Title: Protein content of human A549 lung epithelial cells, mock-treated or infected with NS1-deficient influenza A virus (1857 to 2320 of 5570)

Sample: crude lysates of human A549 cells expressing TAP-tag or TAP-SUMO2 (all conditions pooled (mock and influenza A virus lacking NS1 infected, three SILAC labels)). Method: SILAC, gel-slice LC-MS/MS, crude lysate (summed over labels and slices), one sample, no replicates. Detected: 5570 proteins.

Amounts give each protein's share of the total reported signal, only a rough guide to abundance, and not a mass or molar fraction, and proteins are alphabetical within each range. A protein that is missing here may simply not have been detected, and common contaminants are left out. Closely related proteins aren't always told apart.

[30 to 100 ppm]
- ABCD3 (ATP-binding cassette sub-family D member 3)
- ADAM10 (Disintegrin and metalloproteinase domain-containing protein 10)
- ADISSP (Adipose-secreted signaling protein)
- AHCTF1 (Protein ELYS)
- AKAP13 (A-kinase anchor protein 13)
- ANAPC1 (Anaphase-promoting complex subunit 1)
- ANKHD1 (Ankyrin repeat and KH domain-containing protein 1)
- ANXA8L1/ANXA8 (Annexin A8-like protein 1)
- AP3S1 (AP-3 complex subunit sigma-1)
- APOL2 (Apolipoprotein L2)
- ARF5 (ADP-ribosylation factor 5)
- ARFGEF1 (Brefeldin A-inhibited guanine nucleotide-exchange protein 1)
- ARL2 (ADP-ribosylation factor-like protein 2)
- ARPC1A (Actin-related protein 2/3 complex subunit 1A)
- ARPC5L (Actin-related protein 2/3 complex subunit 5-like protein)
- ATP1B1 (Sodium/potassium-transporting ATPase subunit beta-1)
- ATP1B3 (Sodium/potassium-transporting ATPase subunit beta-3)
- ATP5MG (ATP synthase F(0) complex subunit g, mitochondrial)
- ATP6V1H (V-type proton ATPase subunit H)
- ATRIP (ATR-interacting protein)
- ATXN10 (Ataxin-10)
- AUP1 (Lipid droplet-regulating VLDL assembly factor AUP1)
- BAZ1A (Bromodomain adjacent to zinc finger domain protein 1A)
- BPNT1 (3'(2'),5'-bisphosphate nucleotidase 1)
- BRAT1 (Integrator complex assembly factor BRAT1)
- BROX (BRO1 domain-containing protein BROX)
- BUD31 (Protein BUD31 homolog)
- CARM1 (Histone-arginine methyltransferase CARM1)
- CCDC88A (Girdin)
- CD151 (CD151 antigen)
- CD63 (CD63 antigen)
- CD9 (CD9 antigen)
- CDC27 (Cell division cycle protein 27 homolog)
- CDC73 (Parafibromin)
- CDK2 (Cyclin-dependent kinase 2)
- CDV3 (Protein CDV3 homolog)
- CHLSN (Protein cholesin)
- CHMP3 (Charged multivesicular body protein 3)
- CHMP4A (Charged multivesicular body protein 4A)
- CHMP4B (Charged multivesicular body protein 4b)
- CIAO1 (Probable cytosolic iron-sulfur protein assembly protein CIAO1)
- CISD2 (CDGSH iron-sulfur domain-containing protein 2)
- CLASP2 (CLIP-associating protein 2)
- CMAS (N-acylneuraminate cytidylyltransferase)
- CMBL (Carboxymethylenebutenolidase homolog)
- COMMD2 (COMM domain-containing protein 2)
- COMMD3 (COMM domain-containing protein 3)
- COMMD8 (COMM domain-containing protein 8)
- COPS7A (COP9 signalosome complex subunit 7a)
- CPSF3 (Cleavage and polyadenylation specificity factor subunit 3)
- CRIP1 (Cysteine-rich protein 1)
- CSNK1A1 (Casein kinase I isoform alpha)
- CSTF1 (Cleavage stimulation factor subunit 1)
- CTPS2 (CTP synthase 2)
- CTR9 (RNA polymerase-associated protein CTR9 homolog)
- CUL4A (Cullin-4A)
- CYB5R1 (NADH-cytochrome b5 reductase 1)
- DAZAP1 (DAZ-associated protein 1)
- DCPS (m7GpppX diphosphatase)
- DCTN3 (Dynactin subunit 3)
- DCUN1D1 (DCN1-like protein 1)
- DDX50 (ATP-dependent RNA helicase DDX50)
- DDX56 (Probable ATP-dependent RNA helicase DDX56)
- DENND4C (DENN domain-containing protein 4C)
- DHCR7 (7-dehydrocholesterol reductase)
- DHX38 (Pre-mRNA-splicing factor ATP-dependent RNA helicase PRP16)
- DHX8 (ATP-dependent RNA helicase DHX8)
- DNAJC10 (DnaJ homolog subfamily C member 10)
- DNPEP (Aspartyl aminopeptidase)
- DOCK7 (Dedicator of cytokinesis protein 7)
- DPP9 (Dipeptidyl peptidase 9)
- DRG2 (Developmentally-regulated GTP-binding protein 2)
- DTD1 (D-aminoacyl-tRNA deacylase 1)
- DUSP23 (Dual specificity protein phosphatase 23)
- DYNC1LI2 (Cytoplasmic dynein 1 light intermediate chain 2)
- EBP (3-beta-hydroxysteroid-Delta(8),Delta(7)-isomerase)
- EHD4 (EH domain-containing protein 4)
- EIF2B5 (Translation initiation factor eIF2B subunit epsilon)
- EMC3 (ER membrane protein complex subunit 3)
- EMP3 (Epithelial membrane protein 3)
- ENOPH1 (Enolase-phosphatase E1)
- ERAP1 (Endoplasmic reticulum aminopeptidase 1)
- ERCC6L (DNA excision repair protein ERCC-6-like)
- EXOSC5 (Exosome complex component RRP46)
- EXOSC6 (Exosome complex component MTR3)
- EXOSC8 (Exosome complex component RRP43)
- FADD (FAS-associated death domain protein)
- FAHD1 (Oxaloacetate tautomerase FAHD1, mitochondrial)
- FAM91A1 (Protein FAM91A1)
- FAM98A (Protein FAM98A)
- FAM98B (Protein FAM98B)
- FAU (Ubiquitin-like FUBI-ribosomal protein eS30 fusion protein)
- FBLL1 (RNA 2'-O-methyltransferase FBLL1)
- FMNL1 (Formin-like protein 1)
- FNTA (Protein farnesyltransferase/geranylgeranyltransferase type-1 subunit alpha)
- GEMIN4 (Gem-associated protein 4)
- GMPPB (Mannose-1-phosphate guanylyltransferase catalytic subunit beta)
- GNA11 (Guanine nucleotide-binding protein subunit alpha-11)
- GNE (Bifunctional UDP-N-acetylglucosamine 2-epimerase/N-acetylmannosamine kinase)
- GNS (N-acetylglucosamine-6-sulfatase)
- GPHN (Gephyrin)
- GPX8 (Probable glutathione peroxidase 8)
- GRPEL1 (GrpE protein homolog 1, mitochondrial)
- GTF3C3 (General transcription factor 3C polypeptide 3)
- GTF3C4 (General transcription factor 3C polypeptide 4)
- HEATR5A (HEAT repeat-containing protein 5A)
- HLA-C (HLA class I histocompatibility antigen, C alpha chain)
- HMBS (Porphobilinogen deaminase)
- HMOX2 (Heme oxygenase 2)
- HSP90AB4P (Putative heat shock protein HSP 90-beta 4)
- IBTK (Inhibitor of Bruton tyrosine kinase)
- IFT27 (Intraflagellar transport protein 27 homolog)
- INTS1 (Integrator complex subunit 1)
- IPO11 (Importin-11)
- ISOC1 (Isochorismatase domain-containing protein 1)
- JPT1 (Jupiter microtubule associated homolog 1)
- KDELR1 (ER lumen protein-retaining receptor 1)
- KIF4A (Chromosome-associated kinesin KIF4A)
- KIFBP (KIF-binding protein)
- KPNA3 (Importin subunit alpha-4)
- LACTB (Serine beta-lactamase-like protein LACTB, mitochondrial)
- LAMC1 (Laminin subunit gamma-1)
- LANCL1 (Glutathione S-transferase LANCL1)
- LARP4 (La-related protein 4)
- LARP4B (La-related protein 4B)
- LBR (Delta(14)-sterol reductase LBR)
- LSM12 (Protein LSM12)
- LYPLAL1 (Lysophospholipase-like protein 1)
- MBNL1 (Muscleblind-like protein 1)
- METTL13 (eEF1A lysine and N-terminal methyltransferase)
- MRE11 (Double-strand break repair protein MRE11)
- MRPL1 (Large ribosomal subunit protein uL1m)
- MRPL10 (Large ribosomal subunit protein uL10m)
- MRPL28 (Large ribosomal subunit protein bL28m)
- MRPL3 (Large ribosomal subunit protein uL3m)
- MRPL37 (Large ribosomal subunit protein mL37)
- MRPL4 (Large ribosomal subunit protein uL4m)
- MRPL49 (Large ribosomal subunit protein mL49)
- MRPL58 (Large ribosomal subunit protein mL62)
- MRPS25 (Small ribosomal subunit protein mS25)
- MRPS26 (Small ribosomal subunit protein mS26)
- MRPS27 (Small ribosomal subunit protein mS27)
- MRPS35 (Small ribosomal subunit protein mS35)
- MRPS9 (Small ribosomal subunit protein uS9m)
- MTA2 (Metastasis-associated protein MTA2)
- MTHFS (5-formyltetrahydrofolate cyclo-ligase)
- MTX1 (Metaxin-1)
- NAE1 (NEDD8-activating enzyme E1 regulatory subunit)
- NCSTN (Nicastrin)
- NDUFAF4 (NADH dehydrogenase [ubiquinone] 1 alpha subcomplex assembly factor 4)
- NDUFB11 (NADH dehydrogenase [ubiquinone] 1 beta subcomplex subunit 11, mitochondrial)
- NOC3L (Nucleolar complex protein 3 homolog)
- NRCAM (Neuronal cell adhesion molecule)
- NSA2 (Ribosome biogenesis protein NSA2 homolog)
- NT5C (5'(3')-deoxyribonucleotidase, cytosolic type)
- NT5C3A (Cytosolic 5'-nucleotidase 3A)
- NUBP1 (Cytosolic Fe-S cluster assembly factor NUBP1)
- NUCB2 (Nucleobindin-2)
- NUDT16L1 (Tudor-interacting repair regulator protein)
- NUP85 (Nuclear pore complex protein Nup85)
- OGFR (Opioid growth factor receptor)
- OPA1 (Dynamin-like GTPase OPA1, mitochondrial)
- OSGEP (tRNA N6-adenosine threonylcarbamoyltransferase)
- OTUD6B (Deubiquitinase OTUD6B)
- P4HA1 (Prolyl 4-hydroxylase subunit alpha-1)
- PAIP1 (Polyadenylate-binding protein-interacting protein 1)
- PAPOLA (Poly(A) polymerase alpha)
- PARN (Poly(A)-specific ribonuclease PARN)
- PATL1 (Protein PAT1 homolog 1)
- PDAP1 (28 kDa heat- and acid-stable phosphoprotein)
- PFDN2 (Prefoldin subunit 2)
- PGM2 (Phosphopentomutase)
- PHPT1 (14 kDa phosphohistidine phosphatase)
- PIK3R4 (Phosphoinositide 3-kinase regulatory subunit 4)
- PIN1 (Peptidyl-prolyl cis-trans isomerase NIMA-interacting 1)
- PLOD1 (Procollagen-lysine,2-oxoglutarate 5-dioxygenase 1)
- PLOD3 (Multifunctional procollagen lysine hydroxylase and glycosyltransferase LH3)
- PLPBP (Pyridoxal phosphate homeostasis protein)
- PMPCA (Mitochondrial-processing peptidase subunit alpha)
- PNN (Pinin)
- POLD2 (DNA polymerase delta subunit 2)
- POLR1E (DNA-directed RNA polymerase I subunit RPA49)
- POLR1G (DNA-directed RNA polymerase I subunit RPA34)
- POLR2C (DNA-directed RNA polymerase II subunit RPB3)
- POLR2H (DNA-directed RNA polymerases I, II, and III subunit RPABC3)
- PPP1CC (Serine/threonine-protein phosphatase PP1-gamma catalytic subunit)
- PPP1R15A (Protein phosphatase 1 regulatory subunit 15A)
- PPP2R5E (Serine/threonine-protein phosphatase 2A 56 kDa regulatory subunit epsilon isoform)
- PPP3CA (Protein phosphatase 3 catalytic subunit alpha)
- PRKRA (Interferon-inducible double-stranded RNA-dependent protein kinase activator A)
- PRMT3 (Protein arginine N-methyltransferase 3)
- PRPF31 (U4/U6 small nuclear ribonucleoprotein Prp31)
- PSIP1 (PC4 and SFRS1-interacting protein)
- PSMB8 (Proteasome subunit beta type-8)
- PTCD3 (Small ribosomal subunit protein mS39)
- PTGR2 (Prostaglandin reductase 2)
- PTPN11 (Tyrosine-protein phosphatase non-receptor type 11)
- PTRHD1 (Putative peptidyl-tRNA hydrolase PTRHD1)
- PUDP (Pseudouridine-5'-phosphatase)
- RAB11FIP1 (Rab11 family-interacting protein 1)
- RAB5A (Ras-related protein Rab-5A)
- RABGAP1 (Rab GTPase-activating protein 1)
- RAD21 (Double-strand-break repair protein rad21 homolog)
- RAI14 (Ankycorbin)
- RALB (Ras-related protein Ral-B)
- RCL1 (RNA 3'-terminal phosphate cyclase-like protein)
- RFC3 (Replication factor C subunit 3)
- RNF20 (E3 ubiquitin-protein ligase BRE1A)
- RRP7A (Ribosomal RNA-processing protein 7 homolog A)
- SARS2 (Serine--tRNA ligase, mitochondrial)
- SEC16A (Protein transport protein Sec16A)
- SEC63 (Translocation protein SEC63 homolog)
- SEPHS1 (Selenide, water dikinase 1)
- SEPTIN10 (Septin-10)
- SF3A2 (Splicing factor 3A subunit 2)
- SF3B4 (Splicing factor 3B subunit 4)
- SGPL1 (Sphingosine-1-phosphate lyase 1)
- SLC25A22 (Mitochondrial glutamate carrier 1)
- SMAD2 (Mothers against decapentaplegic homolog 2)
- SMAP (Small acidic protein)
- SMU1 (WD40 repeat-containing protein SMU1)
- SNRPE (Small nuclear ribonucleoprotein E)
- SNRPF (Small nuclear ribonucleoprotein F)
- SPG21 (Maspardin)
- SRRM1 (Serine/arginine repetitive matrix protein 1)
- SRSF5 (Serine/arginine-rich splicing factor 5)
- SRXN1 (Sulfiredoxin-1)
- STRBP (Spermatid perinuclear RNA-binding protein)
- SUMO1 (Small ubiquitin-related modifier 1)
- TBC1D5 (TBC1 domain family member 5)
- TBC1D9B (TBC1 domain family member 9B)
- TBCE (Tubulin-specific chaperone E)
- TES (Testin)
- THADA (tRNA (32-2'-O)-methyltransferase regulator THADA)
- THEM6 (Protein THEM6)
- THOC6 (THO complex subunit 6)
- TMX2 (Thioredoxin-related transmembrane protein 2)
- TRAM1 (Translocating chain-associated membrane protein 1)
- TRIP6 (Thyroid receptor-interacting protein 6)
- TRMT112 (Multifunctional methyltransferase subunit TRM112-like protein)
- TRMT6 (tRNA (adenine(58)-N(1))-methyltransferase non-catalytic subunit TRM6)
- TRNT1 (CCA tRNA nucleotidyltransferase 1, mitochondrial)
- TRRAP (Transformation/transcription domain-associated protein)
- TSG101 (Tumor susceptibility gene 101 protein)
- TUBB4A (Tubulin beta-4A chain)
- TXNDC12 (Thioredoxin domain-containing protein 12)
- UACA (Uveal autoantigen with coiled-coil domains and ankyrin repeats)
- UBA3 (NEDD8-activating enzyme E1 catalytic subunit)
- UBE2S (Ubiquitin-conjugating enzyme E2 S)
- UBR5 (E3 ubiquitin-protein ligase UBR5)
- UCK2 (Uridine-cytidine kinase 2)
- UFC1 (Ubiquitin-fold modifier-conjugating enzyme 1)
- UROD (Uroporphyrinogen decarboxylase)
- USP8 (Ubiquitin carboxyl-terminal hydrolase 8)
- UTP15 (U3 small nucleolar RNA-associated protein 15 homolog)
- VAC14 (Protein VAC14 homolog)
- VPS28 (Vacuolar protein sorting-associated protein 28 homolog)
- WDR18 (WD repeat-containing protein 18)
- WDR5 (WD repeat-containing protein 5)
- WNK1 (Serine/threonine-protein kinase WNK1)
- YARS2 (Tyrosine--tRNA ligase, mitochondrial)
- ZNF638 (Zinc finger protein 638)

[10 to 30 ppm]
- AATF (Protein AATF)
- ADD1 (Alpha-adducin)
- AK6 (Adenylate kinase isoenzyme 6)
- APOBEC3C (DNA dC->dU-editing enzyme APOBEC-3C)
- ARFGAP1 (ADP-ribosylation factor GTPase-activating protein 1)
- ARHGAP18 (Rho GTPase-activating protein 18)
- ARL8B (ADP-ribosylation factor-like protein 8B)
- ARMC1 (Armadillo repeat-containing protein 1)
- ASB9 (Ankyrin repeat and SOCS box protein 9)
- ATAD3A/ATAD3B (ATPase family AAA domain-containing protein 3A)
- ATG3 (Ubiquitin-like-conjugating enzyme ATG3)
- BMS1 (Ribosome biogenesis protein BMS1 homolog)
- BRCC3 (Lys-63-specific deubiquitinase BRCC36)
- C11orf54 (Ester hydrolase C11orf54)
- C11orf68 (UPF0696 protein C11orf68)
- C8orf82 (UPF0598 protein C8orf82)
- CCDC124 (Coiled-coil domain-containing protein 124)
- CCDC86 (Coiled-coil domain-containing protein 86)
- CDH2 (Cadherin-2)
- CDK11B (Cyclin-dependent kinase 11B)
- CDK5 (Cyclin-dependent kinase 5)
- CDK6 (Cyclin-dependent kinase 6)
- CHAC2 (Glutathione-specific gamma-glutamylcyclotransferase 2)
- CISD1 (CDGSH iron-sulfur domain-containing protein 1)
- CNOT9 (CCR4-NOT transcription complex subunit 9)
- COA3 (Cytochrome c oxidase assembly factor 3 homolog, mitochondrial)
- COMMD1 (COMM domain-containing protein 1)
- COMMD4 (COMM domain-containing protein 4)
- CPSF7 (Cleavage and polyadenylation specificity factor subunit 7)
- CRKL (Crk-like protein)
- CRTAP (Cartilage-associated protein)
- CTSA (Lysosomal protective protein)
- CUTA (Protein CutA)
- DCK (Deoxycytidine kinase)
- DCTD (Deoxycytidylate deaminase)
- DDX10 (Probable ATP-dependent RNA helicase DDX10)
- DECR2 (Peroxisomal 2,4-dienoyl-CoA reductase [(3E)-enoyl-CoA-producing])
- DENND10/DENND10P1 (DENN domain-containing protein 10)
- DICER1 (Endoribonuclease Dicer)
- DIDO1 (Death-inducer obliterator 1)
- DIMT1 (Dimethyladenosine transferase)
- DNAJB11 (DnaJ homolog subfamily B member 11)
- DTX3L (E3 ubiquitin-protein ligase DTX3L)
- EDF1 (Endothelial differentiation-related factor 1)
- EIF2B2 (Translation initiation factor eIF2B subunit beta)
- EIF2B4 (Translation initiation factor eIF2B subunit delta)
- EIF4E2 (Eukaryotic translation initiation factor 4E type 2)
- EIF4G3 (Eukaryotic translation initiation factor 4 gamma 3)
- ELP2 (Elongator complex protein 2)
- EXOC4 (Exocyst complex component 4)
- EXOSC1 (Exosome complex component CSL4)
- EXOSC4 (Exosome complex component RRP41)
- FAHD2A/FAHD2B (Oxaloacetate tautomerase FAHD2A, mitochondrial)
- FAM114A1 (Protein NOXP20)
- FIS1 (Mitochondrial fission 1 protein)
- FNDC3B (Fibronectin type III domain-containing protein 3B)
- GET4 (Golgi to ER traffic protein 4 homolog)
- GIPC1 (PDZ domain-containing protein GIPC1)
- GNG12 (Guanine nucleotide-binding protein G(I)/G(S)/G(O) subunit gamma-12)
- GOLT1B (Vesicle transport protein GOT1B)
- GORASP2 (Golgi reassembly-stacking protein 2)
- GOSR1 (Golgi SNAP receptor complex member 1)
- GSTZ1 (Maleylacetoacetate isomerase)
- GTF2F1 (General transcription factor IIF subunit 1)
- GTF3C5 (General transcription factor 3C polypeptide 5)
- HDDC3 (Guanosine-3',5'-bis(diphosphate) 3'-pyrophosphohydrolase MESH1)
- HDHD5 (Haloacid dehalogenase-like hydrolase domain-containing 5)
- HEXIM1 (Protein HEXIM1)
- HINT2 (Adenosine 5'-monophosphoramidase HINT2)
- HLTF (Helicase-like transcription factor)
- HNRNPLL (Heterogeneous nuclear ribonucleoprotein L-like)
- HSPA14 (Heat shock 70 kDa protein 14)
- IFI16 (Gamma-interferon-inducible protein 16)
- IFIH1 (Interferon-induced helicase C domain-containing protein 1)
- INTS3 (Integrator complex subunit 3)
- IRGQ (Immunity-related GTPase family Q protein)
- ITPR3 (Inositol 1,4,5-trisphosphate-gated calcium channel ITPR3)
- KIF13B (Kinesin-like protein KIF13B)
- KIF23 (Kinesin-like protein KIF23)
- KPNA1 (Importin subunit alpha-5)
- LAMA5 (Laminin subunit alpha-5)
- LIMCH1 (LIM and calponin homology domains-containing protein 1)
- LIMS1 (LIM and senescent cell antigen-like-containing domain protein 1)
- LUZP1 (Leucine zipper protein 1)
- LYAR (Cell growth-regulating nucleolar protein)
- MAGT1 (Dolichyl-diphosphooligosaccharide--protein glycosyltransferase subunit MAGT1)
- MAP1S (Microtubule-associated protein 1S)
- MAP7 (Ensconsin)
- MARCHF5 (E3 ubiquitin-protein ligase MARCHF5)
- MEAK7 (MTOR-associated protein MEAK7)
- MFF (Mitochondrial fission factor)
- MORF4L1 (Mortality factor 4-like protein 1)
- MPDU1 (Mannose-P-dolichol utilization defect 1 protein)
- MRI1 (Methylthioribose-1-phosphate isomerase)
- MRPL16 (Large ribosomal subunit protein uL16m)
- MRPL17 (Large ribosomal subunit protein bL17m)
- MRPL24 (Large ribosomal subunit protein uL24m)
- MRPL38 (Large ribosomal subunit protein mL38)
- MRPL43 (Large ribosomal subunit protein mL43)
- MRPL47 (Large ribosomal subunit protein uL29m)
- MRPL9 (Large ribosomal subunit protein bL9m)
- MRPS30 (Large ribosomal subunit protein mL65)
- MRPS31 (Small ribosomal subunit protein mS31)
- MRRF (Ribosome-recycling factor, mitochondrial)
- MYO6 (Unconventional myosin-VI)
- NBAS (NBAS subunit of NRZ tethering complex)
- NBN (Nibrin)
- NCLN (BOS complex subunit NCLN)
- NCOR2 (Nuclear receptor corepressor 2)
- NDUFA5 (NADH dehydrogenase [ubiquinone] 1 alpha subcomplex subunit 5)
- NDUFAF2 (NADH dehydrogenase [ubiquinone] 1 alpha subcomplex assembly factor 2)
- NDUFS7 (NADH dehydrogenase [ubiquinone] iron-sulfur protein 7, mitochondrial)
- NEDD4 (E3 ubiquitin-protein ligase NEDD4)
- NEDD8-MDP1 (Magnesium-dependent phosphatase 1)
- NGDN (Neuroguidin)
- NIF3L1 (NIF3-like protein 1)
- NIPSNAP2 (Protein NipSnap homolog 2)
- NIPSNAP3A (Protein NipSnap homolog 3A)
- NMD3 (60S ribosomal export protein NMD3)
- NOB1 (RNA-binding protein NOB1)
- NOL9 (Polynucleotide 5'-hydroxyl-kinase NOL9)
- NPC2 (NPC intracellular cholesterol transporter 2)
- NR3C1 (Glucocorticoid receptor)
- NTMT1 (N-terminal Xaa-Pro-Lys N-methyltransferase 1)
- NUDT19 (Acyl-coenzyme A diphosphatase NUDT19)
- NXF1 (Nuclear RNA export factor 1)
- NXN (Nucleoredoxin)
- OAS1 (2'-5'-oligoadenylate synthase 1)
- PCNP (PEST proteolytic signal-containing nuclear protein)
- PDCD2L (Programmed cell death protein 2-like)
- PDE12 (2',5'-phosphodiesterase 12)
- PFDN1 (Prefoldin subunit 1)
- PGM3 (Phosphoacetylglucosamine mutase)
- PPAT (Amidophosphoribosyltransferase)
- PPFIBP1 (Liprin-beta-1)
- PPIE (Peptidyl-prolyl cis-trans isomerase E)
- PPP2R5D (Serine/threonine-protein phosphatase 2A 56 kDa regulatory subunit delta isoform)
- PPP6R1 (Serine/threonine-protein phosphatase 6 regulatory subunit 1)
- PRRC1 (Protein PRRC1)
- PSMD9 (26S proteasome non-ATPase regulatory subunit 9)
- PTCD1 (Pentatricopeptide repeat-containing protein 1, mitochondrial)
- PTPRJ (Receptor-type tyrosine-protein phosphatase eta)
- PWP2 (Periodic tryptophan protein 2 homolog)
- PXN (Paxillin)
- RAB3GAP2 (Rab3 GTPase-activating protein non-catalytic subunit)
- RAB8A (Ras-related protein Rab-8A)
- RAB9A (Ras-related protein Rab-9A)
- RAP2C (Ras-related protein Rap-2c)
- RBM47 (RNA-binding protein 47)
- RELA (Transcription factor p65)
- RHOF (Rho-related GTP-binding protein RhoF)
- RPE (Ribulose-phosphate 3-epimerase)
- RPL22L1 (Ribosomal protein eL22-like)
- RPL39P5/RPL39 (Putative ribosomal protein eL39-like 5)
- RPS27L (Ribosomal protein eS27-like)
- RUFY1 (RUN and FYVE domain-containing protein 1)
- S100A16 (Protein S100-A16)
- SAMD9 (Sterile alpha motif domain-containing protein 9)
- SAP18 (Histone deacetylase complex subunit SAP18)
- SCYL2 (SCY1-like protein 2)
- SDC1 (Syndecan-1)
- SH3GL1 (Endophilin-A2)
- SKIC3 (Superkiller complex protein 3)
- SMARCB1 (SWI/SNF-related matrix-associated actin-dependent regulator of chromatin subfamily B member 1)
- SMG1 (Serine/threonine-protein kinase SMG1)
- SMN1 (Survival motor neuron protein)
- SNX27 (Sorting nexin-27)
- SPATS2L (SPATS2-like protein)
- SRA1 (Steroid receptor RNA activator 1)
- SRP9 (Signal recognition particle 9 kDa protein)
- STMN1 (Stathmin)
- SUGP2 (SURP and G-patch domain-containing protein 2)
- TBC1D15 (TBC1 domain family member 15)
- TBK1 (Serine/threonine-protein kinase TBK1)
- TFB2M (Dimethyladenosine transferase 2, mitochondrial)
- THOC3 (THO complex subunit 3)
- TIMM17A (Mitochondrial import inner membrane translocase subunit Tim17-A)
- TMCO1 (Calcium load-activated calcium channel)
- TMED5 (Transmembrane emp24 domain-containing protein 5)
- TMEM109 (Voltage-gated monoatomic cation channel TMEM109)
- TMEM214 (Transmembrane protein 214)
- TMEM97 (Sigma intracellular receptor 2)
- TMTC3 (Protein O-mannosyl-transferase TMTC3)
- TOLLIP (Toll-interacting protein)
- TOR1AIP1 (Torsin-1A-interacting protein 1)
- TOR3A (Torsin-3A)
- TRA2A (Transformer-2 protein homolog alpha)
- TRAPPC3 (Trafficking protein particle complex subunit 3)
- TRIP11 (Thyroid receptor-interacting protein 11)
- UBE2A (Ubiquitin-conjugating enzyme E2 A)
- UBE2Z (Ubiquitin-conjugating enzyme E2 Z)
- UBE3A (Ubiquitin-protein ligase E3A)
- UBE4A (Ubiquitin conjugation factor E4 A)
- UQCRB (Cytochrome b-c1 complex subunit 7)
- UTP25 (U3 small nucleolar RNA-associated protein 25 homolog)
- VAMP3 (Vesicle-associated membrane protein 3)
- VAMP7 (Vesicle-associated membrane protein 7)
- VPS16 (Vacuolar protein sorting-associated protein 16 homolog)
- VRK1 (Serine/threonine-protein kinase VRK1)
- WBP11 (WW domain-binding protein 11)
- WDR59 (GATOR2 complex protein WDR59)
- YTHDF3 (YTH domain-containing family protein 3)